## NUDCD1 NudC domain-containing protein 1, Sus scrofa [I3L7Z3]

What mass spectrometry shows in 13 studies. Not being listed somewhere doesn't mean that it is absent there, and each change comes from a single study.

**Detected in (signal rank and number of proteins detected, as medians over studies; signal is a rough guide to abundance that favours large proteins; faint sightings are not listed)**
pancreatic ductal organoids  no. 1400 of 8300 (1 study)
pancreas  no. 1600 of 6500 (2 studies, 1400 to 1800)
pituitary gland  no. 1700 of 6400 (1 study)
liver  no. 1900 of 5600 (1 study)
kidney  no. 1700 of 3300 (1 study)
endometrium  no. 2500 of 5100 (1 study)
peripheral blood mononuclear cells  no. 1900 of 2800 (1 study)
lung  no. 2900 of 6100 (1 study)
skeletal muscle  no. 2100 of 3000 (1 study)
anterior pituitary cells  no. 3600 of 6400 (1 study)
lung  no. 3200 of 4600 (1 study)
longissimus dorsi muscle  no. 3400 of 5100 (1 study)